Stool fatty acids and bile acids in humans on a fiber-free enteral formula versus an omnivore diet

Healthy omnivores were randomized to an inpatient diet of either a fiber-free, milk-based exclusive enteral nutrition formula (Modulen) or a matched omnivore diet. Both groups received oral vancomycin and neomycin and a polyethylene glycol bowel purge to deplete the gut microbiota, and stool from across the study is pooled per person. Fatty acids and bile acids were measured by C18 reversed-phase LC-MS in negative ion mode.

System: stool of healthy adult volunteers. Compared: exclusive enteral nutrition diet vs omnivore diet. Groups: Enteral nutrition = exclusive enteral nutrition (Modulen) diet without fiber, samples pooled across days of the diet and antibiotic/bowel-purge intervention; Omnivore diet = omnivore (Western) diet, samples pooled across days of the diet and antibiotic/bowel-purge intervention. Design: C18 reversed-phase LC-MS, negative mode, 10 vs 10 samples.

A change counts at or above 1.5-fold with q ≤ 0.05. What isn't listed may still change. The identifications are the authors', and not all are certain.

Of 92 compounds tested, 21 were higher and 17 lower in “Enteral nutrition” than in “Omnivore diet”.

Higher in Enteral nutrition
Name	Fold	Same direction in
Capric acid	10-fold	10/10
Taurocholic acid	9.2-fold	10/10
Phytanic acid	8.6-fold	10/10
Glycochenodeoxycholic acid	8.3-fold	10/10
Taurochenodeoxycholic acid	8-fold	10/10
Glycocholic acid	7.1-fold	10/10
Palmitoylethanolamide	5.8-fold	10/10
Glycodeoxycholic acid	5.1-fold	9/10
Lauric acid	4.5-fold	10/10
Taurodeoxycholic acid	3.2-fold	9/10
5-Dodecenoic acid	3.2-fold	10/10
Glycolithocholic acid	3.1-fold	8/10
EPA	2.5-fold	10/10
Myristoleic acid	2.5-fold	10/10
Myristic acid	2.3-fold	10/10
FA 19:1	2.3-fold	10/10
Docosapentaenoic acid	2.1-fold	8/10
Eicosatrienoic acid	1.9-fold	8/10
Sebacic acid	1.7-fold	8/10
FA 17:1	1.6-fold	9/10
Arachidonic acid	1.5-fold	10/10

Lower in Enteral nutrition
Metabolite	Fold	Same direction in
Oleanolic acid	180-fold	10/10
1,7-Dimethyluric acid	21-fold	10/10
Maslinic acid	8.9-fold	9/10
7-Ketodeoxycholic acid	7.6-fold	8/10
4-Hydroxyphenylacetic acid	5.1-fold	10/10
Glucose or Fructose or Galactose	4.4-fold	10/10
Hydrocinnamic acid	4.1-fold	9/10
Deoxycholic acid	3.8-fold	9/10
Salicylic acid	2.8-fold	10/10
Carnosol	2.8-fold	10/10
13-HODE	2.5-fold	10/10
3-Methyladipic acid	2.3-fold	8/10
N-Acetylalanine	2.3-fold	10/10
N-Formylmethionine	2.1-fold	9/10
Arachidic acid	1.6-fold	10/10
3-Hydroxyoctanoic acid	1.6-fold	8/10
Levulinic acid	1.5-fold	10/10

Capric, lauric and phytanic acids, abundant in milk fat, rise on the formula together with glycine- and taurine-conjugated bile acids, whereas the bacterially produced secondary bile acid deoxycholate falls. The olive triterpenes oleanolic and maslinic acid and the caffeine metabolite 1,7-dimethyluric acid drop steeply because the formula contains no such foods.